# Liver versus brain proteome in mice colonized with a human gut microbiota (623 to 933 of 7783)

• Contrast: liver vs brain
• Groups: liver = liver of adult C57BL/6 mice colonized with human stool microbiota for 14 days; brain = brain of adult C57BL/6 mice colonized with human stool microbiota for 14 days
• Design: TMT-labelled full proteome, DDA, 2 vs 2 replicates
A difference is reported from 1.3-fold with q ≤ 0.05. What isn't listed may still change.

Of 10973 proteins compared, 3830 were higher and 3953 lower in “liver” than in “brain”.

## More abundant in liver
• Nqo2, Ribosyldihydronicotinamide dehydrogenase [quinone]: 5.6-fold, 2/2 agree, q=0.0006
• Fah, Fumarylacetoacetase: 5.6-fold, 2/2 agree, q=0.0006
• Gjb1, Gap junction beta-1 protein: 5.6-fold, 2/2 agree, q=0.0006
• Hsd3b3, 3 beta-hydroxysteroid dehydrogenase/Delta 5-->4-isomerase type 3: 5.6-fold, 2/2 agree, q=0.0006
• Rtp3, Receptor-transporting protein 3: 5.6-fold, 2/2 agree, q=0.0006
• Fggy, FGGY carbohydrate kinase domain-containing protein: 5.6-fold, 2/2 agree, q=0.0006
• Stard10, START domain-containing protein 10: 5.6-fold, 2/2 agree, q=0.0006
• Egfr, Epidermal growth factor receptor: 5.6-fold, 2/2 agree, q=0.0006
• Akr1c12, Aldo-keto reductase a: 5.6-fold, 2/2 agree, q=0.0008
• Acbd5, Acyl-CoA-binding domain-containing protein 5: 5.6-fold, 2/2 agree, q=0.0006
• Tmem38b, Trimeric intracellular cation channel type B: 5.5-fold, 2/2 agree, q=0.0006
• Mup4, Major urinary protein 4: 5.5-fold, 2/2 agree, q=0.0006
• B3galnt2, UDP-GalNAc:beta-1,3-N-acetylgalactosaminyltransferase 2: 5.5-fold, 2/2 agree, q=0.0006
• Gstm3, Glutathione S-transferase Mu 3: 5.5-fold, 2/2 agree, q=0.0006
• Onecut1, Hepatocyte nuclear factor 6: 5.5-fold, 2/2 agree, q=0.0006
• Ugt1a7, UDP-glucuronosyltransferase 1A7: 5.5-fold, 2/2 agree, q=0.0006
• Acacb, Acetyl-CoA carboxylase 2: 5.5-fold, 2/2 agree, q=0.0006
• P01631, Ig kappa chain V-II region 26-10: 5.5-fold, 2/2 agree, q=0.0006
• Mettl7a1, Methyltransferase-like 7A1: 5.4-fold, 2/2 agree, q=0.0006
• 2200002D01Rik, RIKEN cDNA 2200002D01 gene: 5.4-fold, 2/2 agree, q=0.0006
• Rbpms2, RNA-binding protein with multiple splicing 2: 5.4-fold, 2/2 agree, q=0.0006
• Dera, Deoxyribose-phosphate aldolase: 5.4-fold, 2/2 agree, q=0.0006
• Rdh16f2, Cis-retinol/3alpha hydroxysterol short-chain dehydrogenase-like protein: 5.4-fold, 2/2 agree, q=0.0006
• Akr1b8, Aldose reductase-related protein 2: 5.4-fold, 2/2 agree, q=0.0006
• Zg16, Zymogen granule membrane protein 16: 5.4-fold, 2/2 agree, q=0.006
• Cd302, CD302 antigen: 5.4-fold, 2/2 agree, q=0.0006
• Gstk1, Glutathione S-transferase kappa 1: 5.4-fold, 2/2 agree, q=0.0006
• H2-Q10, H-2 class I histocompatibility antigen, Q10 alpha chain: 5.4-fold, 2/2 agree, q=0.0006
• Mettl26, Methyltransferase-like 26: 5.4-fold, 2/2 agree, q=0.0006
• Ugdh, UDP-glucose 6-dehydrogenase: 5.4-fold, 2/2 agree, q=0.0006
• Ces1, Liver carboxylesterase 1: 5.4-fold, 2/2 agree, q=0.0006
• Ift80, Intraflagellar transport protein 80 homolog: 5.4-fold, 2/2 agree, q=0.0006
• Mbl1, Mannose-binding protein A: 5.4-fold, 2/2 agree, q=0.0006
• Pafah2, Platelet-activating factor acetylhydrolase 2, cytoplasmic: 5.3-fold, 2/2 agree, q=0.0006
• Cyp2c37, Cytochrome P450 2C37: 5.3-fold, 2/2 agree, q=0.0006
• Gc, Vitamin D-binding protein: 5.3-fold, 2/2 agree, q=0.0006
• AI182371, Expressed sequence AI182371: 5.3-fold, 2/2 agree, q=0.0006
• Sts, Steryl-sulfatase: 5.3-fold, 2/2 agree, q=0.0006
• Agxt2, Alanine--glyoxylate aminotransferase 2, mitochondrial: 5.3-fold, 2/2 agree, q=0.0006
• Orm1, Alpha-1-acid glycoprotein 1: 5.3-fold, 2/2 agree, q=0.001
• Upb1, Beta-ureidopropionase: 5.3-fold, 2/2 agree, q=0.0006
• Slc22a28, Predicted gene, EG434674: 5.3-fold, 2/2 agree, q=0.0006
• Azgp1, Zinc-alpha-2-glycoprotein: 5.3-fold, 2/2 agree, q=0.0006
• Serpinc1, Antithrombin-III: 5.3-fold, 2/2 agree, q=0.0006
• Abcg8, ATP-binding cassette sub-family G member 8: 5.3-fold, 2/2 agree, q=0.0006
• Ebp, 3-beta-hydroxysteroid-Delta(8),Delta(7)-isomerase: 5.3-fold, 2/2 agree, q=0.0006
• Dcxr, L-xylulose reductase: 5.3-fold, 2/2 agree, q=0.0006
• Slc9c1, Solute carrier family 9 member C1: 5.3-fold, 2/2 agree, q=0.0006
• Thrsp, Thyroid hormone-inducible hepatic protein: 5.3-fold, 2/2 agree, q=0.0006
• Phyh, Phytanoyl-CoA dioxygenase, peroxisomal: 5.3-fold, 2/2 agree, q=0.0006
• Cela3b, Chymotrypsin-like elastase family member 3B: 5.3-fold, 2/2 agree, q=0.01
• Q91V76, Ester hydrolase C11orf54 homolog: 5.3-fold, 2/2 agree, q=0.0006
• Nit2, Omega-amidase NIT2: 5.2-fold, 2/2 agree, q=0.0006
• Cela2a, Chymotrypsin-like elastase family member 2A: 5.2-fold, 2/2 agree, q=0.006
• Plbd1, Phospholipase B-like 1: 5.2-fold, 2/2 agree, q=0.0006
• Abcc6, ATP-binding cassette sub-family C member 6: 5.2-fold, 2/2 agree, q=0.0006
• Acsf2, Medium-chain acyl-CoA ligase ACSF2, mitochondrial: 5.2-fold, 2/2 agree, q=0.0006
• Decr1, 2,4-dienoyl-CoA reductase [(3E)-enoyl-CoA-producing], mitochondrial: 5.2-fold, 2/2 agree, q=0.0006
• Mtarc2, Mitochondrial amidoxime reducing component 2: 5.2-fold, 2/2 agree, q=0.0006
• Pex11a, Peroxisomal membrane protein 11A: 5.2-fold, 2/2 agree, q=0.0007
• Shpk, Sedoheptulokinase: 5.2-fold, 2/2 agree, q=0.002
• Chdh, Choline dehydrogenase, mitochondrial: 5.2-fold, 2/2 agree, q=0.0006
• Etfb, Electron transfer flavoprotein subunit beta: 5.2-fold, 2/2 agree, q=0.0006
• Apob, Apolipoprotein B-100: 5.2-fold, 2/2 agree, q=0.0006
• Erp27, Endoplasmic reticulum resident protein 27: 5.2-fold, 2/2 agree, q=0.02
• Apoc1, Apolipoprotein C-I: 5.2-fold, 2/2 agree, q=0.0006
• Ero1b, ERO1-like protein beta: 5.2-fold, 2/2 agree, q=0.0006
• Lactb2, Endoribonuclease LACTB2: 5.1-fold, 2/2 agree, q=0.0006
• Kyat3, Kynurenine--oxoglutarate transaminase 3: 5.1-fold, 2/2 agree, q=0.0006
• Aldh4a1, Delta-1-pyrroline-5-carboxylate dehydrogenase, mitochondrial: 5.1-fold, 2/2 agree, q=0.0006
• Ttc39c, Tetratricopeptide repeat protein 39C: 5.1-fold, 2/2 agree, q=0.0006
• Fdps, Farnesyl pyrophosphate synthase: 5.1-fold, 2/2 agree, q=0.0006
• Ttc38, Tetratricopeptide repeat protein 38: 5.1-fold, 2/2 agree, q=0.0006
• Cyb5rl, NADH-cytochrome b5 reductase-like: 5.1-fold, 2/2 agree, q=0.0009
• Gstt2, Glutathione S-transferase theta-2: 5.1-fold, 2/2 agree, q=0.0006
• Nat2, Arylamine N-acetyltransferase 2: 5.1-fold, 2/2 agree, q=0.0006
• Slc25a20, Mitochondrial carnitine/acylcarnitine carrier protein: 5.1-fold, 2/2 agree, q=0.0006
• Rab32, Ras-related protein Rab-32: 5.1-fold, 2/2 agree, q=0.0006
• Ugt1a6, UDP-glucuronosyltransferase 1A6: 5.1-fold, 2/2 agree, q=0.0006
• Sec24d, Sec24-related gene family, member D (S. cerevisiae): 5.1-fold, 2/2 agree, q=0.0006
• Slc35d2, Nucleotide sugar transporter SLC35D2: 5-fold, 2/2 agree, q=0.0006
• Dhcr7, 7-dehydrocholesterol reductase: 5-fold, 2/2 agree, q=0.0006
• Cyp4f14, Leukotriene-B4 omega-hydroxylase 3: 5-fold, 2/2 agree, q=0.0006
• Galm, Galactose mutarotase: 5-fold, 2/2 agree, q=0.0006
• Hsd3b5, NADPH-dependent 3-keto-steroid reductase Hsd3b5: 5-fold, 2/2 agree, q=0.0006
• Hfe, Hereditary hemochromatosis protein homolog: 5-fold, 2/2 agree, q=0.0006
• Cel, Bile salt-activated lipase: 5-fold, 2/2 agree, q=0.008
• Cep126, Centrosomal protein of 126 kDa: 5-fold, 2/2 agree, q=0.0006
• Slc37a4, Solute carrier family 37 (glucose-6-phosphate transporter), member 4: 5-fold, 2/2 agree, q=0.0006
• Dhdh, Trans-1,2-dihydrobenzene-1,2-diol dehydrogenase: 5-fold, 2/2 agree, q=0.0006
• Decr2, Peroxisomal 2,4-dienoyl-CoA reductase [(3E)-enoyl-CoA-producing]: 5-fold, 2/2 agree, q=0.0006
• Aadat, Kynurenine/alpha-aminoadipate aminotransferase, mitochondrial: 5-fold, 2/2 agree, q=0.0006
• Pglyrp2, N-acetylmuramoyl-L-alanine amidase: 5-fold, 2/2 agree, q=0.0006
• Cfp, Properdin: 4.9-fold, 2/2 agree, q=0.0006
• Sfxn2, Sideroflexin-2: 4.9-fold, 2/2 agree, q=0.0006
• Gstm2, Glutathione S-transferase Mu 2: 4.9-fold, 2/2 agree, q=0.0006
• Acox2, Peroxisomal acyl-coenzyme A oxidase 2: 4.9-fold, 2/2 agree, q=0.0006
• Rbpms, RNA-binding protein with multiple splicing: 4.9-fold, 2/2 agree, q=0.0006
• Pon3, Serum paraoxonase/lactonase 3: 4.9-fold, 2/2 agree, q=0.0007
• Acnat1, Acyl-coenzyme A amino acid N-acyltransferase 1: 4.9-fold, 2/2 agree, q=0.0006
• Igha, Immunoglobulin heavy constant alpha: 4.9-fold, 2/2 agree, q=0.0006
• Tst, Thiosulfate sulfurtransferase: 4.9-fold, 2/2 agree, q=0.0006
• Dpp4, Dipeptidyl peptidase 4: 4.9-fold, 2/2 agree, q=0.0006
• Pecr, Peroxisomal trans-2-enoyl-CoA reductase: 4.9-fold, 2/2 agree, q=0.0006
• Dcaf11, DDB1- and CUL4-associated factor 11: 4.9-fold, 2/2 agree, q=0.001
• Shmt2, Serine hydroxymethyltransferase, mitochondrial: 4.9-fold, 2/2 agree, q=0.0006
• Arhgap30, Rho GTPase-activating protein 30: 4.9-fold, 2/2 agree, q=0.0006
• Cpox, Oxygen-dependent coproporphyrinogen-III oxidase, mitochondrial: 4.9-fold, 2/2 agree, q=0.0006
• Rps27l, Small ribosomal subunit protein eS27-like: 4.9-fold, 2/2 agree, q=0.0006
• Ctrl, Chymopasin: 4.9-fold, 2/2 agree, q=0.009
• Gstm1, Glutathione S-transferase Mu 1: 4.9-fold, 2/2 agree, q=0.0006
• Stard4, StAR-related lipid transfer protein 4: 4.9-fold, 2/2 agree, q=0.0006
• Aldh9a1, 4-trimethylaminobutyraldehyde dehydrogenase: 4.9-fold, 2/2 agree, q=0.0006
• Fmo1, Flavin-containing monooxygenase 1: 4.8-fold, 2/2 agree, q=0.0006
• Ces2c, Acylcarnitine hydrolase: 4.8-fold, 2/2 agree, q=0.0008
• Hsd17b4, Peroxisomal multifunctional enzyme type 2: 4.8-fold, 2/2 agree, q=0.0006
• Cyp51a1, Lanosterol 14-alpha demethylase: 4.8-fold, 2/2 agree, q=0.0006
• Stbd1, Starch-binding domain-containing protein 1: 4.8-fold, 2/2 agree, q=0.0006
• Abhd15, Protein ABHD15: 4.8-fold, 2/2 agree, q=0.0006
• Acmsd, 2-amino-3-carboxymuconate-6-semialdehyde decarboxylase: 4.8-fold, 2/2 agree, q=0.0006
• Angptl3, Angiopoietin-related protein 3: 4.8-fold, 2/2 agree, q=0.0006
• Adhfe1, Hydroxyacid-oxoacid transhydrogenase, mitochondrial: 4.8-fold, 2/2 agree, q=0.0006
• Dhcr24, Delta(24)-sterol reductase: 4.8-fold, 2/2 agree, q=0.0006
• Apoa5, Apolipoprotein A-V: 4.8-fold, 2/2 agree, q=0.0006
• Slc27a2, Long-chain fatty acid transport protein 2: 4.8-fold, 2/2 agree, q=0.0006
• Gstp2, Glutathione S-transferase P 2: 4.8-fold, 2/2 agree, q=0.001
• Q9D9C7, Uncharacterized protein C3orf62 homolog: 4.8-fold, 2/2 agree, q=0.0006
• Acad11, Acyl-CoA dehydrogenase family member 11: 4.8-fold, 2/2 agree, q=0.0006
• Saa1, Serum amyloid A-1 protein: 4.8-fold, 2/2 agree, q=0.001
• Pipox, Peroxisomal sarcosine oxidase: 4.8-fold, 2/2 agree, q=0.0006
• Coq8a, Atypical kinase COQ8A, mitochondrial: 4.7-fold, 2/2 agree, q=0.0006
• Mthfd1, C-1-tetrahydrofolate synthase, cytoplasmic: 4.7-fold, 2/2 agree, q=0.0006
• Aox1, Aldehyde oxidase 1: 4.7-fold, 2/2 agree, q=0.0006
• Rnf125, E3 ubiquitin-protein ligase RNF125: 4.7-fold, 2/2 agree, q=0.001
• Gstp3, Glutathione S-transferase: 4.7-fold, 2/2 agree, q=0.0007
• Myh8, Myosin-8: 4.7-fold, 2/2 agree, q=0.0006
• Iglc2, Ig lambda-2 chain C region: 4.7-fold, 2/2 agree, q=0.0009
• Fdft1, Squalene synthase: 4.7-fold, 2/2 agree, q=0.0006
• Paqr9, Membrane progesterone receptor epsilon: 4.7-fold, 2/2 agree, q=0.0006
• Hadh, Hydroxyacyl-coenzyme A dehydrogenase, mitochondrial: 4.7-fold, 2/2 agree, q=0.0006
• Cers2, Ceramide synthase 2: 4.7-fold, 2/2 agree, q=0.0006
• Piwil4, Piwi-like protein 4: 4.7-fold, 2/2 agree, q=0.0006
• Cldn1, Claudin-1: 4.7-fold, 2/2 agree, q=0.0007
• Msra, Mitochondrial peptide methionine sulfoxide reductase: 4.7-fold, 2/2 agree, q=0.0006
• Cmbl, Carboxymethylenebutenolidase homolog: 4.7-fold, 2/2 agree, q=0.0006
• Sc5d, Lathosterol oxidase: 4.7-fold, 2/2 agree, q=0.0006
• Psme2, Proteasome activator complex subunit 2: 4.7-fold, 2/2 agree, q=0.0006
• Hrg, Histidine-rich glycoprotein: 4.7-fold, 2/2 agree, q=0.0006
• Cpa2, Carboxypeptidase A2: 4.7-fold, 2/2 agree, q=0.007
• Entpd5, Ectonucleoside triphosphate diphosphohydrolase 5: 4.7-fold, 2/2 agree, q=0.0006
• Dhx58, ATP-dependent RNA helicase DHX58: 4.7-fold, 2/2 agree, q=0.0006
• Cebpa, CCAAT/enhancer-binding protein alpha: 4.6-fold, 2/2 agree, q=0.0006
• 2210010C04Rik, RIKEN cDNA 2210010C04 gene: 4.6-fold, 2/2 agree, q=0.02
• Pm20d1, N-fatty-acyl-amino acid synthase/hydrolase PM20D1: 4.6-fold, 2/2 agree, q=0.0006
• Dsc2, Desmocollin-2: 4.6-fold, 2/2 agree, q=0.0006

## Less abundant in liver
• Jph3, Junctophilin-3: 6.1-fold, 2/2 agree, q=0.0006
• Cbarp, Voltage-dependent calcium channel beta subunit-associated regulatory protein: 6.1-fold, 2/2 agree, q=0.0007
• Htr2a, 5-hydroxytryptamine receptor 2A: 6.1-fold, 2/2 agree, q=0.0007
• Penk, Proenkephalin-A: 6.1-fold, 2/2 agree, q=0.0008
• Bin1, Myc box-dependent-interacting protein 1: 6.1-fold, 2/2 agree, q=0.0006
• Napg, Gamma-soluble NSF attachment protein: 6.1-fold, 2/2 agree, q=0.0007
• Ctnna2, Catenin alpha-2: 6.1-fold, 2/2 agree, q=0.0007
• Rims3, Regulating synaptic membrane exocytosis protein 3: 6.1-fold, 2/2 agree, q=0.0007
• Nlgn1, Neuroligin-1: 6.1-fold, 2/2 agree, q=0.0008
• Dpysl5, Dihydropyrimidinase-related protein 5: 6.1-fold, 2/2 agree, q=0.0006
• Slc13a5, Na(+)/citrate cotransporter: 6-fold, 2/2 agree, q=0.0009
• Slc6a9, Sodium- and chloride-dependent glycine transporter 1: 6-fold, 2/2 agree, q=0.0006
• Ap3b2, AP-3 complex subunit beta-2: 6-fold, 2/2 agree, q=0.0006
• Epb41l3, Band 4.1-like protein 3: 6-fold, 2/2 agree, q=0.0007
• Dclk1, Serine/threonine-protein kinase DCLK1: 6-fold, 2/2 agree, q=0.0009
• Cfap251, Cilia- and flagella-associated protein 251: 6-fold, 2/2 agree, q=0.002
• Cacng8, Voltage-dependent calcium channel gamma-8 subunit: 6-fold, 2/2 agree, q=0.0008
• Ywhah, 14-3-3 protein eta: 6-fold, 2/2 agree, q=0.0006
• Tub, Tubby protein: 6-fold, 2/2 agree, q=0.0007
• Nrcam, Neuronal cell adhesion molecule: 6-fold, 2/2 agree, q=0.0006
• Lzts1, Leucine zipper putative tumor suppressor 1: 6-fold, 2/2 agree, q=0.0006
• Syt11, Synaptotagmin-11: 5.9-fold, 2/2 agree, q=0.0006
• Gdap1, Ganglioside-induced differentiation-associated protein 1: 5.9-fold, 2/2 agree, q=0.0007
• Slc38a1, Sodium-coupled neutral amino acid symporter 1: 5.9-fold, 2/2 agree, q=0.0006
• Acyp2, Acylphosphatase-2: 5.9-fold, 2/2 agree, q=0.0006
• Slc39a12, Zinc transporter ZIP12: 5.9-fold, 2/2 agree, q=0.001
• Slc23a2, Solute carrier family 23 member 2: 5.9-fold, 2/2 agree, q=0.0008
• Slc2a1, Solute carrier family 2, facilitated glucose transporter member 1: 5.9-fold, 2/2 agree, q=0.0009
• Nrg3, Pro-neuregulin-3, membrane-bound isoform: 5.9-fold, 2/2 agree, q=0.0008
• Pde10a, cAMP and cAMP-inhibited cGMP 3',5'-cyclic phosphodiesterase 10A: 5.9-fold, 2/2 agree, q=0.0006
• Slc9a7, Sodium/hydrogen exchanger 7: 5.9-fold, 2/2 agree, q=0.0006
• Pcyox1l, Prenylcysteine oxidase 1-like: 5.9-fold, 2/2 agree, q=0.0006
• Fabp3, Fatty acid-binding protein, heart: 5.9-fold, 2/2 agree, q=0.0006
• Dpysl3, Dihydropyrimidinase-related protein 3: 5.9-fold, 2/2 agree, q=0.0006
• Igsf21, Immunoglobulin superfamily member 21: 5.9-fold, 2/2 agree, q=0.0006
• Dgkg, Diacylglycerol kinase gamma: 5.8-fold, 2/2 agree, q=0.0009
• Opalin, Opalin: 5.8-fold, 2/2 agree, q=0.0006
• Nptx1, Neuronal pentraxin-1: 5.8-fold, 2/2 agree, q=0.0006
• Gabbr2, Gamma-aminobutyric acid type B receptor subunit 2: 5.8-fold, 2/2 agree, q=0.0006
• Nat14, Probable N-acetyltransferase 14: 5.8-fold, 2/2 agree, q=0.0006
• Cpne4, Copine-4: 5.8-fold, 2/2 agree, q=0.0006
• Mtmr7, Phosphatidylinositol-3-phosphate phosphatase MTMR7: 5.8-fold, 2/2 agree, q=0.003
• Dpysl4, Dihydropyrimidinase-related protein 4: 5.8-fold, 2/2 agree, q=0.0006
• Epb41l1, Band 4.1-like protein 1: 5.8-fold, 2/2 agree, q=0.0006
• Wasf1, Actin-binding protein WASF1: 5.8-fold, 2/2 agree, q=0.0006
• Gls, Glutaminase kidney isoform, mitochondrial: 5.8-fold, 2/2 agree, q=0.0006
• Ncald, Neurocalcin-delta: 5.8-fold, 2/2 agree, q=0.0006
• Sgip1, SH3-containing GRB2-like protein 3-interacting protein 1: 5.8-fold, 2/2 agree, q=0.0006
• Gnb2, Guanine nucleotide-binding protein G(I)/G(S)/G(T) subunit beta-2: 5.8-fold, 2/2 agree, q=0.0006
• Sez6l, Seizure 6-like protein: 5.7-fold, 2/2 agree, q=0.0006
• Ank2, Ankyrin-2: 5.7-fold, 2/2 agree, q=0.0006
• Lbhd2, LBH domain-containing 2: 5.7-fold, 2/2 agree, q=0.001
• Anln, Anillin: 5.7-fold, 2/2 agree, q=0.0007
• Atp2b3, Calcium-transporting ATPase: 5.7-fold, 2/2 agree, q=0.0007
• Add1, Alpha-adducin: 5.7-fold, 2/2 agree, q=0.0006
• Cbln3, Cerebellin-3: 5.7-fold, 2/2 agree, q=0.0007
• Adcy1, Adenylate cyclase type 1: 5.7-fold, 2/2 agree, q=0.0006
• Crym, Ketimine reductase mu-crystallin: 5.7-fold, 2/2 agree, q=0.0006
• Pfkm, ATP-dependent 6-phosphofructokinase, muscle type: 5.7-fold, 2/2 agree, q=0.0006
• Chgb, Secretogranin-1: 5.7-fold, 2/2 agree, q=0.0006
• Rph3a, Rabphilin-3A: 5.7-fold, 2/2 agree, q=0.0008
• Omp, Olfactory marker protein: 5.7-fold, 2/2 agree, q=0.0006
• Prkar1b, cAMP-dependent protein kinase type I-beta regulatory subunit: 5.7-fold, 2/2 agree, q=0.0008
• Vstm2a, V-set and transmembrane domain-containing protein 2A: 5.7-fold, 2/2 agree, q=0.002
• Scn2a, Sodium channel protein type 2 subunit alpha: 5.6-fold, 2/2 agree, q=0.0006
• Spock2, Testican-2: 5.6-fold, 2/2 agree, q=0.0006
• Syngr3, Synaptogyrin-3: 5.6-fold, 2/2 agree, q=0.0006
• Fez1, Fasciculation and elongation protein zeta-1: 5.6-fold, 2/2 agree, q=0.0006
• Cck, Cholecystokinin: 5.6-fold, 2/2 agree, q=0.0006
• Rtn3, Reticulon-3: 5.6-fold, 2/2 agree, q=0.0006
• Slc4a8, Electroneutral sodium bicarbonate exchanger 1: 5.6-fold, 2/2 agree, q=0.001
• Gdpd2, Glycerophosphoinositol inositolphosphodiesterase GDPD2: 5.6-fold, 2/2 agree, q=0.002
• Sgsm1, Small G protein signaling modulator 1: 5.6-fold, 2/2 agree, q=0.0006
• Nsg1, Neuronal vesicle trafficking-associated protein 1: 5.6-fold, 2/2 agree, q=0.0006
• Dner, Delta and Notch-like epidermal growth factor-related receptor: 5.6-fold, 2/2 agree, q=0.0006
• Gng8, Guanine nucleotide-binding protein G(I)/G(S)/G(O) subunit gamma-8: 5.6-fold, 2/2 agree, q=0.0006
• Slc6a7, Sodium-dependent proline transporter: 5.6-fold, 2/2 agree, q=0.001
• Gnai1, Guanine nucleotide-binding protein G(i) subunit alpha-1: 5.6-fold, 2/2 agree, q=0.0007
• Slc24a2, Sodium/potassium/calcium exchanger 2: 5.6-fold, 2/2 agree, q=0.0006
• Pclo, Protein piccolo: 5.6-fold, 2/2 agree, q=0.0006
• Mapre2, Microtubule-associated protein RP/EB family member 2: 5.6-fold, 2/2 agree, q=0.0008
• Vangl2, Vang-like protein 2: 5.5-fold, 2/2 agree, q=0.0006
• Scn3b, Sodium channel regulatory subunit beta-3: 5.5-fold, 2/2 agree, q=0.003
• Gabra6, Gamma-aminobutyric acid receptor subunit alpha-6: 5.5-fold, 2/2 agree, q=0.0007
• Cbln2, Cerebellin-2: 5.5-fold, 2/2 agree, q=0.001
• Oxr1, Oxidation resistance protein 1: 5.5-fold, 2/2 agree, q=0.0006
• Atp5if1, ATPase inhibitor, mitochondrial: 5.5-fold, 2/2 agree, q=0.0006
• Prmt8, Protein arginine N-methyltransferase 8: 5.5-fold, 2/2 agree, q=0.0006
• Atp6v0d1, V-type proton ATPase subunit d 1: 5.5-fold, 2/2 agree, q=0.0006
• Slc35f3, Solute carrier family 35 member F3: 5.5-fold, 2/2 agree, q=0.0009
• Dlg2, Disks large homolog 2: 5.5-fold, 2/2 agree, q=0.0006
• Camk2n2, Calcium/calmodulin-dependent protein kinase II inhibitor 2: 5.5-fold, 2/2 agree, q=0.0007
• Gpc1, Glypican-1: 5.5-fold, 2/2 agree, q=0.0006
• Asrgl1, Isoaspartyl peptidase/L-asparaginase: 5.5-fold, 2/2 agree, q=0.0006
• Fbxl16, F-box/LRR-repeat protein 16: 5.5-fold, 2/2 agree, q=0.0009
• Th, Tyrosine 3-monooxygenase: 5.5-fold, 2/2 agree, q=0.0006
• Lgi3, Leucine-rich repeat LGI family member 3: 5.4-fold, 2/2 agree, q=0.0007
• Praf2, PRA1 family protein 2: 5.4-fold, 2/2 agree, q=0.0006
• Acvr1c, Activin receptor type-1C: 5.4-fold, 2/2 agree, q=0.0006
• Mfsd4a, Major facilitator superfamily domain-containing protein 4A: 5.4-fold, 2/2 agree, q=0.0006
• Setd7, Histone-lysine N-methyltransferase SETD7: 5.4-fold, 2/2 agree, q=0.0007
• Usp11, Ubiquitin carboxyl-terminal hydrolase 11: 5.4-fold, 2/2 agree, q=0.0006
• Bcan, Brevican core protein: 5.4-fold, 2/2 agree, q=0.0006
• Cldn10, Claudin-10: 5.4-fold, 2/2 agree, q=0.0008
• Asphd2, Aspartate beta-hydroxylase domain-containing protein 2: 5.4-fold, 2/2 agree, q=0.0008
• Akap7, A-kinase anchor protein 7 isoform gamma: 5.4-fold, 2/2 agree, q=0.0006
• Hmgn3, High mobility group nucleosome-binding domain-containing protein 3: 5.4-fold, 2/2 agree, q=0.0007
• Tshz3, Teashirt homolog 3: 5.4-fold, 2/2 agree, q=0.0006
• Pdpn, Podoplanin: 5.4-fold, 2/2 agree, q=0.0006
• Septin7, Septin-7: 5.4-fold, 2/2 agree, q=0.0006
• Kmt2c, Histone-lysine N-methyltransferase 2C: 5.4-fold, 2/2 agree, q=0.0006
• Gria1, Glutamate receptor 1: 5.4-fold, 2/2 agree, q=0.0006
• Gabra3, Gamma-aminobutyric acid receptor subunit alpha-3: 5.3-fold, 2/2 agree, q=0.0006
• Ermn, Ermin: 5.3-fold, 2/2 agree, q=0.0007
• Dynll1, Dynein light chain 1, cytoplasmic: 5.3-fold, 2/2 agree, q=0.0008
• Necap1, Adaptin ear-binding coat-associated protein 1: 5.3-fold, 2/2 agree, q=0.0006
• Faxc, Failed axon connections homolog: 5.3-fold, 2/2 agree, q=0.0009
• Wasf3, Actin-binding protein WASF3: 5.3-fold, 2/2 agree, q=0.0006
• Pygm, Glycogen phosphorylase, muscle form: 5.3-fold, 2/2 agree, q=0.0007
• Prune2, Protein prune homolog 2: 5.3-fold, 2/2 agree, q=0.0006
• Ankrd24, Ankyrin repeat domain-containing protein 24: 5.3-fold, 2/2 agree, q=0.0006
• Cap2, Adenylyl cyclase-associated protein 2: 5.3-fold, 2/2 agree, q=0.0006
• Pcdh9, Protocadherin 9: 5.3-fold, 2/2 agree, q=0.0006
• Smpd3, Sphingomyelin phosphodiesterase 3: 5.3-fold, 2/2 agree, q=0.0007
• Dcx, Neuronal migration protein doublecortin: 5.3-fold, 2/2 agree, q=0.0006
• Abr, Active breakpoint cluster region-related protein: 5.3-fold, 2/2 agree, q=0.0006
• Gpm6a, Neuronal membrane glycoprotein M6-a: 5.3-fold, 2/2 agree, q=0.0006
• Bsn, Protein bassoon: 5.3-fold, 2/2 agree, q=0.0006
• Homer3, Homer protein homolog 3: 5.3-fold, 2/2 agree, q=0.0006
• Scrg1, Scrapie-responsive protein 1: 5.3-fold, 2/2 agree, q=0.0006
• Gabbr1, Gamma-aminobutyric acid type B receptor subunit 1: 5.3-fold, 2/2 agree, q=0.0006
• Dpp10, Inactive dipeptidyl peptidase 10: 5.3-fold, 2/2 agree, q=0.0008
• Cntn2, Contactin-2: 5.3-fold, 2/2 agree, q=0.0006
• Serpini1, Neuroserpin: 5.3-fold, 2/2 agree, q=0.0009
• Enoph1, Enolase-phosphatase E1: 5.3-fold, 2/2 agree, q=0.0006
• Mras, Ras-related protein M-Ras: 5.2-fold, 2/2 agree, q=0.0007
• Atp8a1, Phospholipid-transporting ATPase IA: 5.2-fold, 2/2 agree, q=0.0006
• Orai2, Protein orai-2: 5.2-fold, 2/2 agree, q=0.0006
• Ppm1e, Protein phosphatase 1E: 5.2-fold, 2/2 agree, q=0.0006
• Gpr158, Metabotropic glycine receptor: 5.2-fold, 2/2 agree, q=0.001
• Stradb, STE20-related kinase adapter protein beta: 5.2-fold, 2/2 agree, q=0.006
• Sh3bgrl3, SH3 domain-binding glutamic acid-rich-like protein 3: 5.2-fold, 2/2 agree, q=0.0006
• Sdc3, Syndecan-3: 5.2-fold, 2/2 agree, q=0.0007
• Elavl4, ELAV-like protein 4: 5.2-fold, 2/2 agree, q=0.0007
• Vsnl1, Visinin-like protein 1: 5.2-fold, 2/2 agree, q=0.0006
• Plcb4, 1-phosphatidylinositol 4,5-bisphosphate phosphodiesterase: 5.2-fold, 2/2 agree, q=0.0006
• Kcnq2, Potassium voltage-gated channel subfamily KQT member 2: 5.2-fold, 2/2 agree, q=0.0006
• Septin6, Septin-6: 5.2-fold, 2/2 agree, q=0.0006
• Dagla, Diacylglycerol lipase-alpha: 5.2-fold, 2/2 agree, q=0.0006
• Pip5k1c, Phosphatidylinositol 4-phosphate 5-kinase type-1 gamma: 5.2-fold, 2/2 agree, q=0.0006
• Atp6v1c1, V-type proton ATPase subunit C 1: 5.2-fold, 2/2 agree, q=0.0006
• Apbb1, Amyloid beta precursor protein binding family B member 1: 5.2-fold, 2/2 agree, q=0.0006
• Atp1a1, Sodium/potassium-transporting ATPase subunit alpha-1: 5.2-fold, 2/2 agree, q=0.0006
• Fbll1, RNA 2'-O-methyltransferase FBLL1: 5.2-fold, 2/2 agree, q=0.002
• Slc1a4, Neutral amino acid transporter A: 5.2-fold, 2/2 agree, q=0.0006
• Gabrb3, Gamma-aminobutyric acid receptor subunit beta-3: 5.2-fold, 2/2 agree, q=0.0006